Title: Homo sapiens Glycoprotein hormones alpha chain (CGA)

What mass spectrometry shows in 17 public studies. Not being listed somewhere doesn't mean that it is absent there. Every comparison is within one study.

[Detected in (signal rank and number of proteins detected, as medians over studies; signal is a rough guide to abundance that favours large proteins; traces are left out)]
chorionic villus | #76 of 680 (1 study)
placenta barrier model | #1200 of 7000 (1 study)
chorionic villi | #480 of 1100 (2 studies, 400 to 550)
semen | #840 of 1800 (1 study)
urine | #1100 of 2300 (4 studies, 610 to 1600)
embryoid bodies | #2300 of 8900 (1 study)
placental villi | #2000 of 3200 (1 study)
NCI-H1568 cells | #3100 of 7200 (1 study)
placental villi (Homo sapiens with Zika virus) | #2100 of 3200 (1 study)
ovarian tumor | #3400 of 6400 (1 study)
embryonic stem cells | #5000 of 8900 (1 study)

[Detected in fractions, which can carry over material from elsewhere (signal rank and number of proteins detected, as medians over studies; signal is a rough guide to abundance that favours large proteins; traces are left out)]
JEG-3 cells, extracellular vesicles | #150 of 1600 (1 study)
JEG-3 cells, extracellular vesicles (Homo sapiens with Zika virus) | #270 of 1600 (1 study)
ASC52telo cells, extracellular vesicles | #670 of 3700 (1 study)

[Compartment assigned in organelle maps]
nucleus (UniProt gives secreted) | NCI-H1568 cells

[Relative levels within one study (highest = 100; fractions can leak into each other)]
embryoid bodies 100, embryonic stem cells 28, foreskin fibroblasts 21

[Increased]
embryoid bodies differentiated from human HS980 embryonic stem cells vs human HS980 embryonic stem cells; embryoid body differentiation vs undifferentiated stem cells: 3.5× (n=3)
bioprinted 3D vascularized placenta barrier tissue models made from primary human trophoblasts and stroma cells; late-stage vs early-stage model: 6× (n=3)

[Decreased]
trophoblast organoids derived from human trophoblast stem cells; BAP1 overexpression vs control: 2.3× (n=3)